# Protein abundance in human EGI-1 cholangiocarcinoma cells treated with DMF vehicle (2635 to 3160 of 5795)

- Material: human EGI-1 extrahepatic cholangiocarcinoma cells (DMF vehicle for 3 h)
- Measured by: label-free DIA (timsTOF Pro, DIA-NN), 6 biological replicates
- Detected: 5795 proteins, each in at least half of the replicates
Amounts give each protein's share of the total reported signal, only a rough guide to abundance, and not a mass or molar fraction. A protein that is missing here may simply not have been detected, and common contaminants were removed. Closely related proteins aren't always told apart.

| rank | gene name | amount (ppm) | detected in |
| --- | --- | --- | --- |
| 2635 | GNB2 | 63 | 6/6 |
| 2636 | CAVIN2 | 63 | 6/6 |
| 2637 | NBN | 63 | 6/6 |
| 2638 | MMGT1 | 63 | 6/6 |
| 2639 | MRPL47 | 62 | 6/6 |
| 2640 | MRPL44 | 62 | 6/6 |
| 2641 | NOSIP | 62 | 6/6 |
| 2642 | LLGL1 | 62 | 6/6 |
| 2643 | ELMO3 | 62 | 6/6 |
| 2644 | NDC1 | 62 | 6/6 |
| 2645 | PLGRKT | 62 | 6/6 |
| 2646 | RPF1 | 62 | 6/6 |
| 2647 | MRPL58 | 62 | 6/6 |
| 2648 | TAOK3 | 62 | 6/6 |
| 2649 | ISG20L2 | 62 | 6/6 |
| 2650 | FOXK1 | 62 | 6/6 |
| 2651 | DPH1 | 62 | 6/6 |
| 2652 | MRPL23 | 62 | 6/6 |
| 2653 | BRD1 | 62 | 6/6 |
| 2654 | VMA21 | 62 | 5/6 |
| 2655 | SCAMP2 | 62 | 6/6 |
| 2656 | ANKFY1 | 62 | 6/6 |
| 2657 | MAVS | 62 | 6/6 |
| 2658 | GMPR2 | 62 | 6/6 |
| 2659 | NIT1 | 62 | 6/6 |
| 2660 | ROCK2 | 62 | 6/6 |
| 2661 | AP3D1 | 62 | 6/6 |
| 2662 | FAM91A1 | 62 | 6/6 |
| 2663 | SMNDC1 | 62 | 6/6 |
| 2664 | MYO1D | 62 | 6/6 |
| 2665 | FOXO1 | 62 | 6/6 |
| 2666 | FN3K | 62 | 6/6 |
| 2667 | NOL9 | 62 | 6/6 |
| 2668 | PIN1 | 61 | 6/6 |
| 2669 | EHBP1 | 61 | 6/6 |
| 2670 | MRFAP1 | 61 | 6/6 |
| 2671 | TXNDC9 | 61 | 6/6 |
| 2672 | BCAS2 | 61 | 6/6 |
| 2673 | HSD17B11 | 61 | 6/6 |
| 2674 | RBM26 | 61 | 6/6 |
| 2675 | TRAM1 | 61 | 6/6 |
| 2676 | MLLT1 | 61 | 6/6 |
| 2677 | COG7 | 61 | 6/6 |
| 2678 | HMGN1 | 61 | 6/6 |
| 2679 | CLIP1 | 61 | 6/6 |
| 2680 | BCL7C | 61 | 6/6 |
| 2681 | UBA5 | 61 | 6/6 |
| 2682 | WDR4 | 61 | 6/6 |
| 2683 | XPO6 | 61 | 6/6 |
| 2684 | NEDD8 | 61 | 6/6 |
| 2685 | PITPNC1 | 61 | 6/6 |
| 2686 | ATRIP | 61 | 6/6 |
| 2687 | CASP6 | 61 | 6/6 |
| 2688 | PRKCD | 61 | 6/6 |
| 2689 | PPIL4 | 61 | 6/6 |
| 2690 | MAIP1 | 61 | 6/6 |
| 2691 | CTR9 | 61 | 6/6 |
| 2692 | MRM3 | 61 | 6/6 |
| 2693 | TTF2 | 61 | 6/6 |
| 2694 | SPOUT1 | 61 | 5/6 |
| 2695 | CRNKL1 | 61 | 6/6 |
| 2696 | TRMT61A | 61 | 6/6 |
| 2697 | TM9SF4 | 61 | 6/6 |
| 2698 | GALNT3 | 61 | 6/6 |
| 2699 | MAP4K4 | 60 | 6/6 |
| 2700 | MED15 | 60 | 6/6 |
| 2701 | CHMP1B | 60 | 6/6 |
| 2702 | NUMB | 60 | 6/6 |
| 2703 | SNX3 | 60 | 6/6 |
| 2704 | CLDN1 | 60 | 6/6 |
| 2705 | GTF2B | 60 | 6/6 |
| 2706 | NPTN | 60 | 6/6 |
| 2707 | EED | 60 | 6/6 |
| 2708 | ESF1 | 60 | 6/6 |
| 2709 | DUSP12 | 60 | 6/6 |
| 2710 | PSPH | 60 | 6/6 |
| 2711 | ARFIP2 | 60 | 6/6 |
| 2712 | PSEN1 | 60 | 6/6 |
| 2713 | LIMCH1 | 60 | 6/6 |
| 2714 | GADD45GIP1 | 60 | 6/6 |
| 2715 | TRIM47 | 60 | 6/6 |
| 2716 | GLB1 | 60 | 6/6 |
| 2717 | SRPRB | 60 | 6/6 |
| 2718 | ALDH16A1 | 60 | 6/6 |
| 2719 | HRH4 | 60 | 6/6 |
| 2720 | KMT2D | 60 | 6/6 |
| 2721 | CNPY3 | 60 | 6/6 |
| 2722 | GUK1 | 60 | 6/6 |
| 2723 | PHC2 | 60 | 6/6 |
| 2724 | UBE2O | 60 | 6/6 |
| 2725 | PLXNB2 | 60 | 6/6 |
| 2726 | PLRG1 | 60 | 6/6 |
| 2727 | SNRNP40 | 60 | 6/6 |
| 2728 | ATXN2 | 59 | 6/6 |
| 2729 | KIF13B | 59 | 6/6 |
| 2730 | QRICH1 | 59 | 6/6 |
| 2731 | PTPRD | 59 | 6/6 |
| 2732 | LRBA | 59 | 6/6 |
| 2733 | NFU1 | 59 | 6/6 |
| 2734 | TOM1L1 | 59 | 6/6 |
| 2735 | NECAP2 | 59 | 6/6 |
| 2736 | TUBGCP2 | 59 | 6/6 |
| 2737 | PPAN | 59 | 6/6 |
| 2738 | PDGFD | 59 | 5/6 |
| 2739 | GALNT7 | 59 | 6/6 |
| 2740 | PIN4 | 59 | 6/6 |
| 2741 | MRPS22 | 59 | 6/6 |
| 2742 | CLASP2 | 59 | 6/6 |
| 2743 | AAGAB | 59 | 6/6 |
| 2744 | PPIC | 59 | 6/6 |
| 2745 | GFOD1 | 59 | 6/6 |
| 2746 | UBE4A | 59 | 6/6 |
| 2747 | RPE | 59 | 6/6 |
| 2748 | ARID1A | 59 | 6/6 |
| 2749 | UTP14A | 59 | 6/6 |
| 2750 | PCMT1 | 59 | 6/6 |
| 2751 | B3GNT3 | 59 | 6/6 |
| 2752 | WDR45B | 59 | 6/6 |
| 2753 | METTL1 | 59 | 6/6 |
| 2754 | FBLIM1 | 59 | 6/6 |
| 2755 | LAMB1 | 59 | 6/6 |
| 2756 | CMTR1 | 59 | 6/6 |
| 2757 | TST | 58 | 6/6 |
| 2758 | GPKOW | 58 | 6/6 |
| 2759 | MAPKAPK3 | 58 | 6/6 |
| 2760 | NUP62 | 58 | 6/6 |
| 2761 | SH3BP4 | 58 | 6/6 |
| 2762 | ZRANB2 | 58 | 6/6 |
| 2763 | RUFY1 | 58 | 6/6 |
| 2764 | SLC27A4 | 58 | 6/6 |
| 2765 | APPL1 | 58 | 6/6 |
| 2766 | YTHDC1 | 58 | 6/6 |
| 2767 | RIOK1 | 58 | 6/6 |
| 2768 | RBM27 | 58 | 6/6 |
| 2769 | ANAPC4 | 58 | 6/6 |
| 2770 | TOM1L2 | 58 | 6/6 |
| 2771 | IRS2 | 58 | 6/6 |
| 2772 | POF1B | 58 | 6/6 |
| 2773 | POLE3 | 58 | 6/6 |
| 2774 | EPS15L1 | 58 | 6/6 |
| 2775 | MRPL20 | 58 | 6/6 |
| 2776 | MPG | 58 | 6/6 |
| 2777 | YLPM1 | 58 | 6/6 |
| 2778 | ELP3 | 58 | 6/6 |
| 2779 | ITM2B | 58 | 5/6 |
| 2780 | LRRC8A | 58 | 6/6 |
| 2781 | ANAPC1 | 58 | 6/6 |
| 2782 | ECI2 | 57 | 6/6 |
| 2783 | NLRP2 | 57 | 6/6 |
| 2784 | NOL3 | 57 | 6/6 |
| 2785 | CGGBP1 | 57 | 5/6 |
| 2786 | CWC27 | 57 | 6/6 |
| 2787 | STEAP3 | 57 | 6/6 |
| 2788 | BCAT1 | 57 | 6/6 |
| 2789 | RALGAPB | 57 | 6/6 |
| 2790 | UBE2G2 | 57 | 6/6 |
| 2791 | CEP192 | 57 | 6/6 |
| 2792 | SCYL1 | 57 | 6/6 |
| 2793 | PHF14 | 57 | 6/6 |
| 2794 | ABRAXAS2 | 57 | 6/6 |
| 2795 | PPP1R21 | 57 | 6/6 |
| 2796 | RABGGTA | 57 | 6/6 |
| 2797 | HMMR | 57 | 6/6 |
| 2798 | KLC3 | 57 | 6/6 |
| 2799 | INTS13 | 57 | 6/6 |
| 2800 | EXOSC3 | 57 | 6/6 |
| 2801 | TRMT5 | 57 | 6/6 |
| 2802 | MFF | 57 | 6/6 |
| 2803 | PCM1 | 57 | 6/6 |
| 2804 | SNX6 | 57 | 6/6 |
| 2805 | ITGA1 | 57 | 6/6 |
| 2806 | NDUFAB1 | 57 | 5/6 |
| 2807 | HEBP2 | 57 | 6/6 |
| 2808 | NDUFS4 | 57 | 6/6 |
| 2809 | ARHGAP27 | 57 | 6/6 |
| 2810 | GMNN | 57 | 6/6 |
| 2811 | AQP4 | 57 | 6/6 |
| 2812 | TMEM214 | 57 | 6/6 |
| 2813 | EMB | 57 | 6/6 |
| 2814 | LRSAM1 | 57 | 6/6 |
| 2815 | RAI14 | 57 | 6/6 |
| 2816 | CHURC1 | 57 | 6/6 |
| 2817 | UCK2 | 57 | 6/6 |
| 2818 | CDC23 | 57 | 6/6 |
| 2819 | SVIL | 57 | 6/6 |
| 2820 | MRPL45 | 57 | 6/6 |
| 2821 | ADNP | 57 | 6/6 |
| 2822 | TMEM68 | 57 | 6/6 |
| 2823 | EXOC8 | 57 | 6/6 |
| 2824 | TIMM13 | 57 | 6/6 |
| 2825 | USP48 | 56 | 6/6 |
| 2826 | AGO2 | 56 | 6/6 |
| 2827 | MRPL24 | 56 | 6/6 |
| 2828 | TMED1 | 56 | 6/6 |
| 2829 | NFATC2IP | 56 | 6/6 |
| 2830 | METTL13 | 56 | 6/6 |
| 2831 | MRPL51 | 56 | 6/6 |
| 2832 | WDFY1 | 56 | 6/6 |
| 2833 | NIPSNAP3A | 56 | 6/6 |
| 2834 | SPRYD7 | 56 | 6/6 |
| 2835 | PAWR | 56 | 6/6 |
| 2836 | CCDC137 | 56 | 6/6 |
| 2837 | PFDN6 | 56 | 6/6 |
| 2838 | PLEK2 | 56 | 6/6 |
| 2839 | LGALS8 | 56 | 6/6 |
| 2840 | GID8 | 56 | 6/6 |
| 2841 | NDUFAF3 | 56 | 6/6 |
| 2842 | XPO4 | 56 | 6/6 |
| 2843 | NMD3 | 56 | 6/6 |
| 2844 | KRR1 | 56 | 6/6 |
| 2845 | TMEM30A | 56 | 6/6 |
| 2846 | APLP2 | 56 | 6/6 |
| 2847 | RNASEH2A | 56 | 6/6 |
| 2848 | LNPK | 56 | 6/6 |
| 2849 | UPP1 | 56 | 6/6 |
| 2850 | CKS1B | 56 | 6/6 |
| 2851 | EXOC7 | 56 | 6/6 |
| 2852 | OSBPL8 | 56 | 6/6 |
| 2853 | RSBN1 | 56 | 6/6 |
| 2854 | ITPR3 | 56 | 6/6 |
| 2855 | ITSN2 | 56 | 6/6 |
| 2856 | PCYT1A | 56 | 6/6 |
| 2857 | LIPA | 56 | 6/6 |
| 2858 | PARP14 | 56 | 6/6 |
| 2859 | RRAGA | 56 | 6/6 |
| 2860 | NSMCE4A | 56 | 6/6 |
| 2861 | GOLGA5 | 56 | 6/6 |
| 2862 | PURA | 56 | 6/6 |
| 2863 | WASH3P/WASH2P | 55 | 6/6 |
| 2864 | DOCK9 | 55 | 6/6 |
| 2865 | H1-10 | 55 | 6/6 |
| 2866 | MNAT1 | 55 | 6/6 |
| 2867 | DYNC2I2 | 55 | 6/6 |
| 2868 | DHPS | 55 | 6/6 |
| 2869 | IGF2R | 55 | 6/6 |
| 2870 | HIKESHI | 55 | 6/6 |
| 2871 | CTSL | 55 | 6/6 |
| 2872 | ATXN3 | 55 | 6/6 |
| 2873 | WIPF2 | 55 | 6/6 |
| 2874 | PPCS | 55 | 6/6 |
| 2875 | EFL1 | 55 | 6/6 |
| 2876 | WDR74 | 55 | 6/6 |
| 2877 | PFKFB2 | 55 | 6/6 |
| 2878 | CASP7 | 55 | 6/6 |
| 2879 | MSMO1 | 55 | 6/6 |
| 2880 | EHMT2 | 55 | 6/6 |
| 2881 | ESRP2 | 55 | 6/6 |
| 2882 | LMF2 | 55 | 6/6 |
| 2883 | GPHN | 55 | 6/6 |
| 2884 | BAG5 | 55 | 6/6 |
| 2885 | MRPL13 | 55 | 6/6 |
| 2886 | SHC1 | 55 | 6/6 |
| 2887 | MRPL53 | 55 | 6/6 |
| 2888 | MRPS11 | 55 | 6/6 |
| 2889 | ZFAND1 | 55 | 6/6 |
| 2890 | RAB8B | 55 | 6/6 |
| 2891 | HSPA13 | 55 | 6/6 |
| 2892 | NDUFB6 | 55 | 6/6 |
| 2893 | THOC2 | 55 | 6/6 |
| 2894 | RING1 | 55 | 6/6 |
| 2895 | AP1S1 | 55 | 6/6 |
| 2896 | RBFOX2 | 55 | 6/6 |
| 2897 | BIN3 | 55 | 6/6 |
| 2898 | MRPL30 | 55 | 6/6 |
| 2899 | SPC25 | 55 | 6/6 |
| 2900 | BACC1 | 55 | 6/6 |
| 2901 | SART3 | 55 | 6/6 |
| 2902 | CHRAC1 | 55 | 6/6 |
| 2903 | CNOT2 | 55 | 6/6 |
| 2904 | MARK2 | 55 | 6/6 |
| 2905 | COMMD5 | 55 | 6/6 |
| 2906 | TRIM11 | 55 | 6/6 |
| 2907 | HSP90AB3P | 55 | 6/6 |
| 2908 | XAB2 | 54 | 6/6 |
| 2909 | RNF14 | 54 | 6/6 |
| 2910 | IVD | 54 | 6/6 |
| 2911 | C6orf132 | 54 | 6/6 |
| 2912 | SLC12A7 | 54 | 6/6 |
| 2913 | ABT1 | 54 | 6/6 |
| 2914 | PRPS1 | 54 | 6/6 |
| 2915 | CDKAL1 | 54 | 6/6 |
| 2916 | PIP4K2A | 54 | 6/6 |
| 2917 | TAX1BP3 | 54 | 6/6 |
| 2918 | DDRGK1 | 54 | 6/6 |
| 2919 | CREB1 | 54 | 6/6 |
| 2920 | HSP90AB4P | 54 | 4/6 |
| 2921 | PDCL3 | 54 | 6/6 |
| 2922 | USP8 | 54 | 6/6 |
| 2923 | TPD52L1 | 54 | 6/6 |
| 2924 | CREG1 | 54 | 6/6 |
| 2925 | ASCC1 | 54 | 6/6 |
| 2926 | ALDH3A2 | 54 | 6/6 |
| 2927 | NFKBIE | 54 | 6/6 |
| 2928 | SRSF4 | 54 | 6/6 |
| 2929 | DNAJC2 | 54 | 6/6 |
| 2930 | AXL | 54 | 6/6 |
| 2931 | NR2F6 | 54 | 5/6 |
| 2932 | AP3M2 | 54 | 6/6 |
| 2933 | PRR11 | 54 | 6/6 |
| 2934 | ASPSCR1 | 54 | 6/6 |
| 2935 | ZDHHC5 | 53 | 6/6 |
| 2936 | TAB1 | 53 | 6/6 |
| 2937 | FHL2 | 53 | 6/6 |
| 2938 | RRP8 | 53 | 6/6 |
| 2939 | SCARB1 | 53 | 6/6 |
| 2940 | SCD | 53 | 6/6 |
| 2941 | DRG2 | 53 | 6/6 |
| 2942 | ARFGEF1 | 53 | 6/6 |
| 2943 | SPECC1L | 53 | 6/6 |
| 2944 | STAT5B | 53 | 6/6 |
| 2945 | DPF2 | 53 | 6/6 |
| 2946 | WRAP53 | 53 | 6/6 |
| 2947 | NDUFA12 | 53 | 6/6 |
| 2948 | STXBP3 | 53 | 6/6 |
| 2949 | GNAQ | 53 | 6/6 |
| 2950 | ATP2B4 | 53 | 6/6 |
| 2951 | SPTY2D1 | 53 | 6/6 |
| 2952 | SAMHD1 | 53 | 6/6 |
| 2953 | ANKZF1 | 53 | 6/6 |
| 2954 | WNK1 | 53 | 6/6 |
| 2955 | GOSR1 | 53 | 6/6 |
| 2956 | GNE | 53 | 6/6 |
| 2957 | VPS26B | 53 | 6/6 |
| 2958 | POLR1D | 53 | 5/6 |
| 2959 | POLR1A | 53 | 6/6 |
| 2960 | LPCAT3 | 53 | 6/6 |
| 2961 | TRIP11 | 53 | 6/6 |
| 2962 | THOC6 | 53 | 6/6 |
| 2963 | OCLN | 53 | 6/6 |
| 2964 | INTS1 | 53 | 6/6 |
| 2965 | COG5 | 53 | 6/6 |
| 2966 | MON2 | 53 | 6/6 |
| 2967 | NIT2 | 53 | 6/6 |
| 2968 | MACROH2A2 | 53 | 6/6 |
| 2969 | ABI2 | 53 | 6/6 |
| 2970 | SEH1L | 53 | 6/6 |
| 2971 | NAA30 | 53 | 6/6 |
| 2972 | ECE1 | 53 | 6/6 |
| 2973 | POLR1F | 53 | 6/6 |
| 2974 | PLBD1 | 53 | 6/6 |
| 2975 | XRCC4 | 53 | 6/6 |
| 2976 | UBQLN2 | 53 | 6/6 |
| 2977 | CSTF3 | 53 | 6/6 |
| 2978 | CARMIL1 | 53 | 6/6 |
| 2979 | WASHC4 | 53 | 6/6 |
| 2980 | SPDL1 | 53 | 6/6 |
| 2981 | PTPRE | 53 | 6/6 |
| 2982 | ENDOD1 | 53 | 6/6 |
| 2983 | LANCL1 | 52 | 6/6 |
| 2984 | UTRN | 52 | 6/6 |
| 2985 | MAP7 | 52 | 6/6 |
| 2986 | AACS | 52 | 6/6 |
| 2987 | EMC4 | 52 | 6/6 |
| 2988 | TMEM63A | 52 | 6/6 |
| 2989 | NME3 | 52 | 6/6 |
| 2990 | ACAD9 | 52 | 6/6 |
| 2991 | DYNLT1 | 52 | 6/6 |
| 2992 | GALM | 52 | 6/6 |
| 2993 | SDC4 | 52 | 6/6 |
| 2994 | EPHB2 | 52 | 6/6 |
| 2995 | UQCR10 | 52 | 4/6 |
| 2996 | TRMT1 | 52 | 6/6 |
| 2997 | TBC1D4 | 52 | 6/6 |
| 2998 | CMTM6 | 52 | 6/6 |
| 2999 | RHPN2 | 52 | 6/6 |
| 3000 | AP3S2 | 52 | 5/6 |
| 3001 | THOC7 | 52 | 6/6 |
| 3002 | SEC61G | 52 | 6/6 |
| 3003 | HMBS | 52 | 6/6 |
| 3004 | PI4KA | 52 | 6/6 |
| 3005 | DHX57 | 52 | 6/6 |
| 3006 | CBL | 52 | 6/6 |
| 3007 | UXT | 52 | 6/6 |
| 3008 | OTULIN | 52 | 6/6 |
| 3009 | FAS | 52 | 6/6 |
| 3010 | MRPL27 | 52 | 6/6 |
| 3011 | GTF2E1 | 52 | 6/6 |
| 3012 | ZNF593 | 52 | 6/6 |
| 3013 | RRAS2 | 52 | 6/6 |
| 3014 | SPCS3 | 52 | 6/6 |
| 3015 | PARD3 | 52 | 6/6 |
| 3016 | SBNO1 | 52 | 6/6 |
| 3017 | MRI1 | 52 | 6/6 |
| 3018 | AAR2 | 51 | 6/6 |
| 3019 | UTP25 | 51 | 6/6 |
| 3020 | QKI | 51 | 6/6 |
| 3021 | CCNA2 | 51 | 6/6 |
| 3022 | BRK1 | 51 | 6/6 |
| 3023 | CYBC1 | 51 | 6/6 |
| 3024 | MED1 | 51 | 6/6 |
| 3025 | SEC24A | 51 | 6/6 |
| 3026 | MAP3K20 | 51 | 6/6 |
| 3027 | OCRL | 51 | 6/6 |
| 3028 | TAGLN | 51 | 6/6 |
| 3029 | DDX54 | 51 | 6/6 |
| 3030 | YARS2 | 51 | 6/6 |
| 3031 | BRAT1 | 51 | 6/6 |
| 3032 | ERMP1 | 51 | 6/6 |
| 3033 | USP28 | 51 | 6/6 |
| 3034 | AHCTF1 | 51 | 6/6 |
| 3035 | ANKS1A | 51 | 6/6 |
| 3036 | CEBPZ | 51 | 6/6 |
| 3037 | NHERF2 | 51 | 6/6 |
| 3038 | MDN1 | 51 | 6/6 |
| 3039 | PNO1 | 51 | 6/6 |
| 3040 | PATL1 | 51 | 6/6 |
| 3041 | TPMT | 51 | 6/6 |
| 3042 | BCAT2 | 51 | 6/6 |
| 3043 | MRPS10 | 51 | 6/6 |
| 3044 | UBR7 | 51 | 6/6 |
| 3045 | RPP38 | 51 | 5/6 |
| 3046 | HIBADH | 51 | 6/6 |
| 3047 | TMX4 | 51 | 6/6 |
| 3048 | GOLIM4 | 51 | 6/6 |
| 3049 | PTGFRN | 51 | 6/6 |
| 3050 | NXN | 50 | 6/6 |
| 3051 | SNIP1 | 50 | 6/6 |
| 3052 | TEX264 | 50 | 6/6 |
| 3053 | MRM1 | 50 | 6/6 |
| 3054 | MAN2B1 | 50 | 6/6 |
| 3055 | NIPSNAP2 | 50 | 6/6 |
| 3056 | WLS | 50 | 6/6 |
| 3057 | MOB4 | 50 | 6/6 |
| 3058 | TRIM21 | 50 | 6/6 |
| 3059 | FBXO3 | 50 | 6/6 |
| 3060 | OVCA2 | 50 | 6/6 |
| 3061 | CORO1A | 50 | 6/6 |
| 3062 | PSMD9 | 50 | 6/6 |
| 3063 | OPTN | 50 | 6/6 |
| 3064 | HMCES | 50 | 6/6 |
| 3065 | MBD3 | 50 | 6/6 |
| 3066 | MDC1 | 50 | 6/6 |
| 3067 | SLC25A17 | 50 | 6/6 |
| 3068 | THG1L | 50 | 5/6 |
| 3069 | MPC2 | 50 | 6/6 |
| 3070 | HSD17B7 | 50 | 6/6 |
| 3071 | GEMIN4 | 50 | 6/6 |
| 3072 | CDC27 | 50 | 6/6 |
| 3073 | PRNP | 50 | 6/6 |
| 3074 | ODR4 | 50 | 6/6 |
| 3075 | MYO19 | 50 | 6/6 |
| 3076 | MAPK8 | 50 | 6/6 |
| 3077 | HTT | 50 | 6/6 |
| 3078 | TMEM256 | 50 | 5/6 |
| 3079 | PPWD1 | 50 | 6/6 |
| 3080 | TSEN34 | 50 | 6/6 |
| 3081 | TACC1 | 49 | 6/6 |
| 3082 | LLGL2 | 49 | 6/6 |
| 3083 | CCDC22 | 49 | 6/6 |
| 3084 | TMBIM6 | 49 | 6/6 |
| 3085 | CNOT3 | 49 | 6/6 |
| 3086 | RPAP1 | 49 | 6/6 |
| 3087 | STAP2 | 49 | 6/6 |
| 3088 | ADPGK | 49 | 6/6 |
| 3089 | C8orf33 | 49 | 6/6 |
| 3090 | EBP | 49 | 6/6 |
| 3091 | POLA2 | 49 | 6/6 |
| 3092 | ATL2 | 49 | 6/6 |
| 3093 | ACBD6 | 49 | 6/6 |
| 3094 | GNG5 | 49 | 6/6 |
| 3095 | SLC29A1 | 49 | 6/6 |
| 3096 | MRPL3 | 49 | 6/6 |
| 3097 | HS1BP3 | 49 | 6/6 |
| 3098 | SKIC3 | 49 | 6/6 |
| 3099 | WFS1 | 49 | 6/6 |
| 3100 | DOCK5 | 49 | 6/6 |
| 3101 | TRIR | 49 | 6/6 |
| 3102 | MRGBP | 49 | 6/6 |
| 3103 | DHX33 | 49 | 6/6 |
| 3104 | TOMM20 | 49 | 5/6 |
| 3105 | NUBP2 | 49 | 6/6 |
| 3106 | FXN | 49 | 5/6 |
| 3107 | VKORC1L1 | 49 | 6/6 |
| 3108 | NME7 | 49 | 6/6 |
| 3109 | COX5B | 49 | 6/6 |
| 3110 | GINS4 | 49 | 6/6 |
| 3111 | SHPK | 49 | 6/6 |
| 3112 | ORC6 | 49 | 6/6 |
| 3113 | ABCC1 | 49 | 6/6 |
| 3114 | TNIP1 | 49 | 6/6 |
| 3115 | NUDT2 | 49 | 6/6 |
| 3116 | WASHC5 | 49 | 6/6 |
| 3117 | POLR2A | 49 | 6/6 |
| 3118 | DCAF13 | 49 | 6/6 |
| 3119 | SORL1 | 49 | 6/6 |
| 3120 | EPDR1 | 49 | 6/6 |
| 3121 | VMP1 | 49 | 6/6 |
| 3122 | SLC44A2 | 49 | 6/6 |
| 3123 | NELFB | 49 | 6/6 |
| 3124 | PI4KB | 49 | 6/6 |
| 3125 | KIAA1671 | 49 | 6/6 |
| 3126 | ARMT1 | 49 | 6/6 |
| 3127 | IDH3G | 49 | 6/6 |
| 3128 | RIPOR1 | 49 | 6/6 |
| 3129 | ZW10 | 49 | 6/6 |
| 3130 | GOLGB1 | 49 | 6/6 |
| 3131 | STX5 | 49 | 6/6 |
| 3132 | UEVLD | 48 | 6/6 |
| 3133 | PSMB10 | 48 | 6/6 |
| 3134 | TSC22D1 | 48 | 6/6 |
| 3135 | NDUFB8 | 48 | 6/6 |
| 3136 | CLN6 | 48 | 6/6 |
| 3137 | KEAP1 | 48 | 6/6 |
| 3138 | PRKAG1 | 48 | 6/6 |
| 3139 | ATG9A | 48 | 6/6 |
| 3140 | CCN1 | 48 | 6/6 |
| 3141 | RIF1 | 48 | 6/6 |
| 3142 | C17orf75 | 48 | 6/6 |
| 3143 | MMTAG2 | 48 | 6/6 |
| 3144 | ATP13A1 | 48 | 6/6 |
| 3145 | TPBG | 48 | 6/6 |
| 3146 | CTPS2 | 48 | 6/6 |
| 3147 | RFC1 | 48 | 6/6 |
| 3148 | ABHD10 | 48 | 6/6 |
| 3149 | LEO1 | 48 | 6/6 |
| 3150 | VPS45 | 48 | 6/6 |
| 3151 | MET | 48 | 6/6 |
| 3152 | CUL1 | 48 | 6/6 |
| 3153 | RNF213 | 48 | 6/6 |
| 3154 | NAA40 | 48 | 6/6 |
| 3155 | PATJ | 48 | 6/6 |
| 3156 | DNAJB4 | 48 | 6/6 |
| 3157 | OXA1L | 48 | 6/6 |
| 3158 | RBMS1 | 48 | 6/6 |
| 3159 | IFIT5 | 48 | 6/6 |
| 3160 | UTP20 | 48 | 6/6 |